**Felis catus A0A337RXE8 – Heat shock protein family A (Hsp70) member 1B**

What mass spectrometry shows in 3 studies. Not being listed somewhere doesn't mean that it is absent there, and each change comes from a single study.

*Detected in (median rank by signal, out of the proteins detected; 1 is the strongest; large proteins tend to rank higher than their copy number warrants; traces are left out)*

* skeletal muscle | #66 of 2100 (1 study)
* oocytes | #140 of 3200 (1 study)
* adipose tissue | #86 of 350 (1 study)
* connective tissue | #260 of 1800 (1 study)
* blood serum | #680 of 1600 (1 study)